## H2AJ, Histone H2A.J, Bos taurus

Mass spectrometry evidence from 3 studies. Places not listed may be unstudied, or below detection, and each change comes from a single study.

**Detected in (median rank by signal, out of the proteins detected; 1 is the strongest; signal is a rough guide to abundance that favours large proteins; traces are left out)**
oocytes; no. 8 of 560 (1 study)

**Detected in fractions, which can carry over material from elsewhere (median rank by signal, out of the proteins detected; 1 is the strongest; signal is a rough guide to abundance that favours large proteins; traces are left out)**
endometrium, decellularized extracellular matrix; no. 17 of 1900 (1 study)
ovarian cortex, decellularized extracellular matrix; no. 37 of 1900 (1 study)
ovarian medulla, decellularized extracellular matrix; no. 44 of 2200 (1 study)
oviduct, decellularized extracellular matrix; no. 61 of 2500 (1 study)
bone, hydroxylamine extract of residue; no. 63 of 290 (1 study)
bone, guanidine HCl extract; no. 120 of 620 (1 study)